**Protein content of laser-microdissected CA pyramidal cell layer from wild-type mouse hippocampus (1 to 234 of 3752)**

The pyramidal cell layer of the cornu ammonis (CA) was cut by laser-capture microdissection from Nissl-stained sagittal brain sections of wild-type mice. Tissue from ten serial sections was pooled per sample and analysed by label-free shotgun proteomics. CA pyramidal neurons are the main excitatory cells of the hippocampus, a brain region central to learning and memory.

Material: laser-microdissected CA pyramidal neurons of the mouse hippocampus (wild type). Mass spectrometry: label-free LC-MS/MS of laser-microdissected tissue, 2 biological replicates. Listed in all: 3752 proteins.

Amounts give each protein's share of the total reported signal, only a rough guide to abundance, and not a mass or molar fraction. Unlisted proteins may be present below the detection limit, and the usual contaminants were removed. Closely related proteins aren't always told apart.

rank	symbol	accession	name	share (%)
1	Tuba1a	P68369	Tubulin alpha-1A chain	1.9
2	Actb	P60710	Actin, cytoplasmic 1	1.4
3	Tubb4b	P68372	Tubulin beta-4B chain	1.2
4	Tubb2a	Q7TMM9	Tubulin beta-2A chain	1.1
5	Ywhaz	P63101	14-3-3 protein zeta/delta	0.9
6	Tuba3a	P05214	Tubulin alpha-3 chain	0.85
7	H2bc4/H2bc14/H2bc9	Q6ZWY9	Histone H2B type 1-C/E/G	0.72
8	Gapdh	P16858	Glyceraldehyde-3-phosphate dehydrogenase	0.67
9	Camk2a	P11798	Calcium/calmodulin-dependent protein kinase type II subunit alpha	0.63
10	Atp5f1b	P56480	ATP synthase F(1) complex catalytic subunit beta, mitochondrial	0.62
11	Mdh2	P08249	Malate dehydrogenase, mitochondrial	0.61
12	Calm3/Calm2/Calm1	P0DP28	Calmodulin-3	0.6
13	Dpysl2	O08553	Dihydropyrimidinase-related protein 2	0.58
14	Hspa8	P63017	Heat shock cognate 71 kDa protein	0.57
15	Atp5f1a	Q03265	ATP synthase F(1) complex subunit alpha, mitochondrial	0.55
16	Ckb	Q04447	Creatine kinase B-type	0.53
17	Hsp90ab1	P11499	Heat shock protein HSP 90-beta	0.52
18	H4c1	P62806	Histone H4	0.48
19	Hnrnpa2b1	O88569	Heterogeneous nuclear ribonucleoproteins A2/B1	0.48
20	Acot9/Acot10	Q9R0X4	Acyl-coenzyme A thioesterase 9, mitochondrial	0.47
21	H2ac15	Q8CGP7	Histone H2A type 1-K	0.47
22	Aldoa	P05064	Fructose-bisphosphate aldolase A	0.44
23	Tubb4a	Q9D6F9	Tubulin beta-4A chain	0.44
24	Hpca	P84075	Neuron-specific calcium-binding protein hippocalcin	0.44
25	Slc25a4	P48962	ADP/ATP translocase 1	0.44
26	Snca	O55042	Alpha-synuclein	0.42
27	Tuba4a	P68368	Tubulin alpha-4A chain	0.41
28	Ywhae	P62259	14-3-3 protein epsilon	0.41
29	Atp1b1	P14094	Sodium/potassium-transporting ATPase subunit beta-1	0.4
30	Atp1a3	Q6PIC6	Sodium/potassium-transporting ATPase subunit alpha-3	0.38
31	Rps27a/Uba52/Ubb/…	P62983	Ubiquitin-ribosomal protein eS31 fusion protein	0.36
32	Pebp1	P70296	Phosphatidylethanolamine-binding protein 1	0.35
33	Pkm	P52480	Pyruvate kinase PKM	0.35
34	Eef1a1	P10126	Elongation factor 1-alpha 1	0.35
35	Ppia	P17742	Peptidyl-prolyl cis-trans isomerase A	0.35
36	Tpi1	P17751	Triosephosphate isomerase	0.35
37	Mdh1	P14152	Malate dehydrogenase, cytoplasmic	0.35
38	Ywhag	P61982	14-3-3 protein gamma	0.34
39	H2ax	P27661	Histone H2AX	0.33
40	Hsp90aa1	P07901	Heat shock protein HSP 90-alpha	0.33
41	Sh3gl1	Q62419	Endophilin-A2	0.32
42	Vdac1	Q60932	Non-selective voltage-gated ion channel VDAC1	0.32
43	Cox5a	P12787	Cytochrome c oxidase subunit 5A, mitochondrial	0.32
44	Pgam1	Q9DBJ1	Phosphoglycerate mutase 1	0.31
45	Mtco2	P00405	Cytochrome c oxidase subunit 2	0.3
46	Atp5pb	Q9CQQ7	ATP synthase peripheral stalk subunit b, mitochondrial	0.28
47	Mbp	P04370	Myelin basic protein	0.27
48	Cltc	Q68FD5	Clathrin heavy chain 1	0.27
49	Rplp2	P99027	Large ribosomal subunit protein P2	0.26
50	Camk2b	P28652	Calcium/calmodulin-dependent protein kinase type II subunit beta	0.26
51	Eno1	P17182	Alpha-enolase	0.26
52	H3-3a/H3-5	P84244	Histone H3.3	0.26
53	Pgk1	P09411	Phosphoglycerate kinase 1	0.25
54	Hnrnpk	P61979	Heterogeneous nuclear ribonucleoprotein K	0.25
55	Aco2	Q99KI0	Aconitate hydratase, mitochondrial	0.25
56	Got1	P05201	Aspartate aminotransferase, cytoplasmic	0.25
57	Gnao1	P18872	Guanine nucleotide-binding protein G(o) subunit alpha	0.24
58	Ywhab	Q9CQV8	14-3-3 protein beta/alpha	0.24
59	Kiaa1671	Q8BRV5	Uncharacterized protein KIAA1671	0.24
60	Atp6v1e1	P50518	V-type proton ATPase subunit E 1	0.24
61	Nefm	P08553	Neurofilament medium polypeptide	0.24
62	Nsf	P46460	Vesicle-fusing ATPase	0.23
63	Syn2	Q64332	Synapsin-2	0.23
64	Tubb5	P99024	Tubulin beta-5 chain	0.23
65	Cfl1	P18760	Cofilin-1	0.23
66	Hspd1	P63038	60 kDa heat shock protein, mitochondrial	0.23
67	Hba	P01942	Hemoglobin subunit alpha	0.23
68	Slc1a2	P43006	Excitatory amino acid transporter 2	0.23
69	Uchl1	Q9R0P9	Ubiquitin carboxyl-terminal hydrolase isozyme L1	0.22
70	Vamp2	P63044	Vesicle-associated membrane protein 2	0.22
71	Sptan1	P16546	Spectrin alpha chain, non-erythrocytic 1	0.22
72	Gstm1	P10649	Glutathione S-transferase Mu 1	0.22
73	Caprin1	Q60865	Caprin-1	0.22
74	Eno2	P17183	Gamma-enolase	0.21
75	Atp6v1a	P50516	V-type proton ATPase catalytic subunit A	0.21
76	Got2	P05202	Aspartate aminotransferase, mitochondrial	0.21
77	Ppp1r13b	Q62415	Apoptosis-stimulating of p53 protein 1	0.21
78	Gdi1	P50396	Rab GDP dissociation inhibitor alpha	0.2
79	Dnm1	P39053	Dynamin-1	0.2
80	Cs	Q9CZU6	Citrate synthase, mitochondrial	0.2
81	Crym	O54983	Ketimine reductase mu-crystallin	0.2
82	Syn1	O88935	Synapsin-1	0.2
83	Idh3a	Q9D6R2	Isocitrate dehydrogenase [NAD] subunit alpha, mitochondrial	0.2
84	Cplx1	P63040	Complexin-1	0.2
85	Ahcyl1	Q80SW1	S-adenosylhomocysteine hydrolase-like protein 1	0.19
86	Rplp1	P47955	Large ribosomal subunit protein P1	0.19
87	Atp5f1d	Q9D3D9	ATP synthase F(1) complex subunit delta, mitochondrial	0.19
88	Ppp3ca	P63328	Protein phosphatase 3 catalytic subunit alpha	0.19
89	Ywhah	P68510	14-3-3 protein eta	0.19
90	Thy1	P01831	Thy-1 membrane glycoprotein	0.19
91	Stxbp1	O08599	Syntaxin-binding protein 1	0.18
92	Fkbp3	Q62446	Peptidyl-prolyl cis-trans isomerase FKBP3	0.18
93	Sncb	Q91ZZ3	Beta-synuclein	0.18
94	Prdx5	P99029	Peroxiredoxin-5, mitochondrial	0.18
95	Plp1	P60202	Myelin proteolipid protein	0.18
96	Slc25a3	Q8VEM8	Solute carrier family 25 member 3	0.18
97	Gnb1	P62874	Guanine nucleotide-binding protein G(I)/G(S)/G(T) subunit beta-1	0.17
98	Sptb	P15508	Spectrin beta chain, erythrocytic	0.17
99	Eef1b	O70251	Elongation factor 1-beta	0.17
100	Ndufa4	Q62425	Cytochrome c oxidase subunit NDUFA4	0.17
101	Ppp3r1	Q63810	Calcineurin subunit B type 1	0.17
102	Dlat	Q8BMF4	Dihydrolipoyllysine-residue acetyltransferase component of pyruvate dehydrogenase complex, mitochondrial	0.17
103	Uba1	Q02053	Ubiquitin-like modifier-activating enzyme 1	0.17
104	Set	Q9EQU5	Protein SET	0.16
105	Ldha	P06151	L-lactate dehydrogenase A chain	0.16
106	Clip2	Q9Z0H8	CAP-Gly domain-containing linker protein 2	0.16
107	Pdhb	Q9D051	Pyruvate dehydrogenase E1 component subunit beta, mitochondrial	0.16
108	Rps25	P62852	Small ribosomal subunit protein eS25	0.16
109	Slc1a3	P56564	Excitatory amino acid transporter 1	0.16
110	Glul	P15105	Glutamine synthetase	0.16
111	Tubb3	Q9ERD7	Tubulin beta-3 chain	0.16
112	Tppp	Q7TQD2	Tubulin polymerization-promoting protein	0.16
113	Cse1l	Q9ERK4	Exportin-2	0.16
114	Syt1	P46096	Synaptotagmin-1	0.15
115	Atp5pd	Q9DCX2	ATP synthase peripheral stalk subunit d, mitochondrial	0.15
116	Hnrnpa3	Q8BG05	Heterogeneous nuclear ribonucleoprotein A3	0.15
117	Eef1a2	P62631	Elongation factor 1-alpha 2	0.15
118	Ckmt1	P30275	Creatine kinase U-type, mitochondrial	0.15
119	Ldhb	P16125	L-lactate dehydrogenase B chain	0.15
120	Basp1	Q91XV3	Brain acid soluble protein 1	0.15
121	Cpne6	Q9Z140	Copine-6	0.15
122	Atp5po	Q9DB20	ATP synthase peripheral stalk subunit OSCP, mitochondrial	0.15
123	Map1a	Q9QYR6	Microtubule-associated protein 1A	0.15
124	Sfpq	Q8VIJ6	Splicing factor, proline- and glutamine-rich	0.15
125	Hspe1	Q64433	10 kDa heat shock protein, mitochondrial	0.15
126	Rab6b	P61294	Ras-related protein Rab-6B	0.15
127	Hk1	P17710	Hexokinase-1	0.14
128	Hnrnpd	Q60668	Heterogeneous nuclear ribonucleoprotein D0	0.14
129	Gpi	P06745	Glucose-6-phosphate isomerase	0.14
130	Ywhaq	P68254	14-3-3 protein theta	0.14
131	Pura	P42669	Transcriptional activator protein Pur-alpha	0.14
132	Gnb2	P62880	Guanine nucleotide-binding protein G(I)/G(S)/G(T) subunit beta-2	0.14
133	Calr	P14211	Calreticulin	0.14
134	Atp6v1h	Q8BVE3	V-type proton ATPase subunit H	0.14
135	Cox7a2	P48771	Cytochrome c oxidase subunit 7A2, mitochondrial	0.14
136	Vsnl1	P62761	Visinin-like protein 1	0.14
137	Hspa5	P20029	Endoplasmic reticulum chaperone BiP	0.13
138	Pdha1	P35486	Pyruvate dehydrogenase E1 component subunit alpha, somatic form, mitochondrial	0.13
139	Uqcr10	Q8R1I1	Cytochrome b-c1 complex subunit 9	0.13
140	Rps4x	P62702	Small ribosomal subunit protein eS4	0.13
141	Uqcrc1	Q9CZ13	Cytochrome b-c1 complex subunit 1, mitochondrial	0.13
142	Rps28	P62858	Small ribosomal subunit protein eS28	0.12
143	Arhgdia	Q99PT1	Rho GDP-dissociation inhibitor 1	0.12
144	Atp5me	Q06185	ATP synthase F(0) complex subunit e, mitochondrial	0.12
145	Matr3	Q8K310	Matrin-3	0.12
146	Ina	P46660	Alpha-internexin	0.12
147	Abat	P61922	4-aminobutyrate aminotransferase, mitochondrial	0.12
148	Map2	P20357	Microtubule-associated protein 2	0.12
149	Uqcrc2	Q9DB77	Cytochrome b-c1 complex subunit 2, mitochondrial	0.12
150	Atp6v0a1	Q9Z1G4	V-type proton ATPase 116 kDa subunit a 1	0.12
151	Capza2	P47754	F-actin-capping protein subunit alpha-2	0.12
152	Cox4i1	P19783	Cytochrome c oxidase subunit 4 isoform 1, mitochondrial	0.12
153	Ca2	P00920	Carbonic anhydrase 2	0.12
154	Cox6a1	P43024	Cytochrome c oxidase subunit 6A1, mitochondrial	0.12
155	Arf3/Arf1	P61205	ADP-ribosylation factor 3	0.12
156	Gpm6a	P35802	Neuronal membrane glycoprotein M6-a	0.12
157	Pdia3	P27773	Protein disulfide-isomerase A3	0.12
158	Gstp1	P19157	Glutathione S-transferase P 1	0.12
159	Eef1g	Q9D8N0	Elongation factor 1-gamma	0.12
160	Rab3a	P63011	Ras-related protein Rab-3A	0.12
161	Pea15	Q62048	Astrocytic phosphoprotein PEA-15	0.12
162	Stx1b	P61264	Syntaxin-1B	0.11
163	Snap91	Q61548	Clathrin coat assembly protein AP180	0.11
164	Dynll2	Q9D0M5	Dynein light chain 2, cytoplasmic	0.11
165	Rpl27a	P14115	Large ribosomal subunit protein uL15	0.11
166	Ppp2r1a	Q76MZ3	Serine/threonine-protein phosphatase 2A 65 kDa regulatory subunit A alpha isoform	0.11
167	Prdx2	Q61171	Peroxiredoxin-2	0.11
168	Sh3gl2	Q62420	Endophilin-A1	0.11
169	Vdac2	Q60930	Non-selective voltage-gated ion channel VDAC2	0.11
170	Hnrnph1	O35737	Heterogeneous nuclear ribonucleoprotein H	0.11
171	Cox6c	Q9CPQ1	Cytochrome c oxidase subunit 6C	0.11
172	Rab1a	P62821	Ras-related protein Rab-1A	0.11
173	Crmp1	P97427	Dihydropyrimidinase-related protein 1	0.11
174	Cnp	P16330	2',3'-cyclic-nucleotide 3'-phosphodiesterase	0.11
175	Snap25	P60879	Synaptosomal-associated protein 25	0.11
176	Cyc1	Q9D0M3	Cytochrome c1, heme protein, mitochondrial	0.11
177	Aldoc	P05063	Fructose-bisphosphate aldolase C	0.11
178	Slc25a5	P51881	ADP/ATP translocase 2	0.11
179	Hnrnpl	Q8R081	Heterogeneous nuclear ribonucleoprotein L	0.11
180	Rab2a	P53994	Ras-related protein Rab-2A	0.11
181	Atp6v1b2	P62814	V-type proton ATPase subunit B, brain isoform	0.11
182	Rps10	P63325	Small ribosomal subunit protein eS10	0.11
183	Ube2n	P61089	Ubiquitin-conjugating enzyme E2 N	0.1
184	Pak1	O88643	Serine/threonine-protein kinase PAK 1	0.1
185	Uqcrb	Q9D855	Cytochrome b-c1 complex subunit 7	0.1
186	Atp1a2	Q6PIE5	Sodium/potassium-transporting ATPase subunit alpha-2	0.1
187	Clta	O08585	Clathrin light chain A	0.1
188	Rpl31	P62900	Large ribosomal subunit protein eL31	0.1
189	Sptbn1	Q62261	Spectrin beta chain, non-erythrocytic 1	0.1
190	Ncdn	Q9Z0E0	Neurochondrin	0.1
191	Dnm2	P39054	Dynamin-2	0.1
192	Prdx4	O08807	Peroxiredoxin-4	0.1
193	Rpsa	P14206	Small ribosomal subunit protein uS2	0.1
194	Mtatp8	P03930	ATP synthase F(0) complex subunit 8	0.1
195	Hpcal4	Q8BGZ1	Hippocalcin-like protein 4	0.1
196	Rtn3	Q9ES97	Reticulon-3	0.099
197	Hnrnpu	Q8VEK3	Heterogeneous nuclear ribonucleoprotein U	0.099
198	Dbi	P31786	Acyl-CoA-binding protein	0.099
199	Mapk1	P63085	Mitogen-activated protein kinase 1	0.099
200	Atp6v0d1	P51863	V-type proton ATPase subunit d 1	0.098
201	Park7	Q99LX0	Parkinson disease protein 7 homolog	0.098
202	Gpd2	Q64521	Glycerol-3-phosphate dehydrogenase, mitochondrial	0.098
203	Rpl6	P47911	Large ribosomal subunit protein eL6	0.098
204	Prdx6	O08709	Peroxiredoxin-6	0.098
205	Cox5b	P19536	Cytochrome c oxidase subunit 5B, mitochondrial	0.097
206	Ndufs4	Q9CXZ1	NADH dehydrogenase [ubiquinone] iron-sulfur protein 4, mitochondrial	0.097
207	Acot7	Q91V12	Cytosolic acyl coenzyme A thioester hydrolase	0.096
208	Ccdc88a	Q5SNZ0	Girdin	0.096
209	Syp	Q62277	Synaptophysin	0.096
210	Syngr3	Q8R191	Synaptogyrin-3	0.095
211	Ap2b1	Q9DBG3	AP-2 complex subunit beta	0.095
212	S100b	P50114	Protein S100-B	0.095
213	Rab10	P61027	Ras-related protein Rab-10	0.095
214	Smc3	Q9CW03	Structural maintenance of chromosomes protein 3	0.094
215	Uqcrq	Q9CQ69	Cytochrome b-c1 complex subunit 8	0.094
216	Vcp	Q01853	Transitional endoplasmic reticulum ATPase	0.093
217	Pfn1	P62962	Profilin-1	0.093
218	Cct6a	P80317	T-complex protein 1 subunit zeta	0.091
219	Slc25a12	Q8BH59	Electrogenic aspartate/glutamate antiporter SLC25A12, mitochondrial	0.091
220	Hnrnpc	Q9Z204	Heterogeneous nuclear ribonucleoproteins C1/C2	0.091
221	Rpl23a	P62751	Large ribosomal subunit protein uL23	0.091
222	Ddx5	Q61656	Probable ATP-dependent RNA helicase DDX5	0.09
223	Cyb5b	Q9CQX2	Cytochrome b5 type B	0.09
224	Sod2	P09671	Superoxide dismutase [Mn], mitochondrial	0.09
225	Hint1	P70349	Adenosine 5'-monophosphoramidase HINT1	0.089
226	Rps19	Q9CZX8	Small ribosomal subunit protein eS19	0.089
227	Mapt	P10637	Microtubule-associated protein tau	0.088
228	Hsp90b1	P08113	Endoplasmin	0.088
229	Fkbp1a	P26883	Peptidyl-prolyl cis-trans isomerase FKBP1A	0.088
230	Hspa9	P38647	Stress-70 protein, mitochondrial	0.087
231	Atp2b1	G5E829	Plasma membrane calcium-transporting ATPase 1	0.087
232	Pacsin1	Q61644	Protein kinase C and casein kinase substrate in neurons protein 1	0.087
233	Nefh	P19246	Neurofilament heavy polypeptide	0.086
234	Fus	P56959	RNA-binding protein FUS	0.086

The most abundant proteins are cytoskeletal (tubulins, actin), glycolytic and mitochondrial energy enzymes, alongside neuron-enriched proteins such as CaMKII alpha, hippocalcin, alpha-synuclein and the neuronal Na+/K+-ATPase alpha-3 subunit. Myelin basic protein reflects myelinated fibres within the dissected region.